Large ribosomal subunit protein bL31 (rpmE) in Bacillus subtilis

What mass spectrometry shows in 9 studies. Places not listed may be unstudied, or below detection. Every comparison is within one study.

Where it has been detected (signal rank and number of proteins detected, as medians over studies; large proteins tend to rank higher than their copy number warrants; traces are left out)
- cultured cells; rank 200 of 1700 (7 studies, 11 to 290)
- spores and germinating cells; rank 280 of 1500 (1 study)
- spores; rank 630 of 1800 (1 study)

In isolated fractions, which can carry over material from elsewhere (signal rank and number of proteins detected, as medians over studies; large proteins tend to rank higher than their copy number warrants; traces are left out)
- cultured cells, soluble fraction; rank 190 of 1700 (1 study)

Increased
- 3% ethanol (60 min) vs untreated, in rsbRA/rsbS stop-codon strain — Bacillus subtilis PY79 cells with stop codons in rsbRA and rsbS and deletion of other stressosome components — 1.6-fold (n=3)

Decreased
- 3% ethanol (60 min) vs untreated — Bacillus subtilis PY79 wild-type cells — 1.5-fold (n=3)
- transition phase vs late exponential phase, wild type — Bacillus subtilis 168 cells grown in LB — 2-fold (n=4)